PF3D7_1450100 (Signal recognition particle 54 kDa protein) in Plasmodium falciparum [Q8IKX4]

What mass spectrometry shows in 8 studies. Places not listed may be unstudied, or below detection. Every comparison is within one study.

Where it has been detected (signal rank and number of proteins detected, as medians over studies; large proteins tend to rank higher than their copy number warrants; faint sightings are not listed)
• asexual blood stage (Plasmodium falciparum with Homo sapiens); no. 760 of 5900 (1 study)
• stage V gametocytes; no. 700 of 2300 (1 study)
• cultured cells; no. 960 of 3800 (2 studies, 840 to 1100)
• gametocytes; no. 1100 of 4300 (1 study)
• cultured cells (Plasmodium falciparum with Homo sapiens); no. 950 of 2500 (1 study)

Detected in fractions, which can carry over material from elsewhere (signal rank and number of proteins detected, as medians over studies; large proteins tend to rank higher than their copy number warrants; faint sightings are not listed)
• gametocytes, 45-60% sucrose fraction; no. 490 of 1700 (1 study)

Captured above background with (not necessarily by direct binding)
• PhIL1-BirA-GFP with biotin vs wild-type 3D7 with biotin [streptavidin pull-downs from Plasmodium falciparum PfPhIL1-BirA-GFP blood-stage parasites vs streptavidin pull-downs from Plasmodium falciparum 3D7 blood-stage parasites]: 2.6-fold (n=2)
• PfSAMS-GFP-BirA pull-down vs wild-type NF54 control pull-down [streptavidin pull-downs from schizont-stage Plasmodium falciparum NF54 parasites cultured in human erythrocytes]: 3.8-fold (n=3)